## Drosophila melanogaster DENR – Density-regulated protein homolog

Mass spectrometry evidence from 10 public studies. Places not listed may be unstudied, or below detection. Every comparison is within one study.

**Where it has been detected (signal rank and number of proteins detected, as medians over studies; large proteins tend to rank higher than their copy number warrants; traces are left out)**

  preblastoderm embryo extract; #680 of 2500 (1 study)
  testis; #1200 of 5700 (1 study)
  embryo; #730 of 1600 (1 study)
  whole body; #1600 of 4900 (2 studies, 1400 to 1800)
  midgut; #1400 of 2400 (1 study)
  head; #2100 of 5300 (3 studies, 1500 to 2400)
  S2R+ cells; #2200 of 4200 (1 study)

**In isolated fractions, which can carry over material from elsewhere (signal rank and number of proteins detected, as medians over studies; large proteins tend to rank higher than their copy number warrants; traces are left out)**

  L2-4 cells, chromatin; #330 of 3400 (1 study)
  L2-4 cells, soluble nuclear extract; #580 of 3800 (1 study)

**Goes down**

  0 h RPF vs -4 h RPF — midguts of w1118 Drosophila melanogaster animals — 1.6-fold (n=4)